Title: PDE334 (AT4g32260/F10M6_100) in Arabidopsis thaliana

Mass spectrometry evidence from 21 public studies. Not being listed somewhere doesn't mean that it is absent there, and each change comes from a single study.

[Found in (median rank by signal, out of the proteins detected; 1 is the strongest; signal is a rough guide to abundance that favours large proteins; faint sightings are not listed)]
  leaf | rank 60 of 1700 (8 studies, middle half 54 to 91)
  shoot | rank 280 of 2100 (2 studies, 72 to 480)
  leaf trichomes | rank 470 of 940 (1 study)
  seed | rank 2500 of 7800 (1 study)

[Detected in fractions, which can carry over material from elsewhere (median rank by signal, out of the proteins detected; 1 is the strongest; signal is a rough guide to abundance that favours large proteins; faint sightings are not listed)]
  leaf, thylakoid membranes | rank 29 of 1100 (3 studies, 28 to 38)
  thylakoid, stroma lamellae | rank 34 of 410 (1 study)
  leaf, chloroplasts | rank 74 of 1400 (1 study)
  thylakoid, grana | rank 46 of 240 (1 study)
  leaf, plasmodesmata | rank 39 of 150 (1 study)
  inflorescence, nuclei-enriched extract | rank 400 of 3200 (1 study)
  seed, polysomes | rank 920 of 6400 (1 study)

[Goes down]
  6-day-old Arabidopsis thaliana Col-0 seedlings | lincomycin vs untreated, in Col-0 | 360-fold (n=3)
  6-day-old Arabidopsis thaliana gun1-102 mutant seedlings | lincomycin vs untreated, in gun1-102 mutant | 200-fold (n=3)
  whole Arabidopsis thaliana plants | var1-1 mutant vs wild type, under cold stress at 12 °C | 37-fold (n=3)
  shoots of 14-day-old Arabidopsis thaliana seedlings grown on MS Gelzan plates | proUBQ10::sfGFP-MfnG (OMY-producing) vs wild type | 2.1-fold (n=3)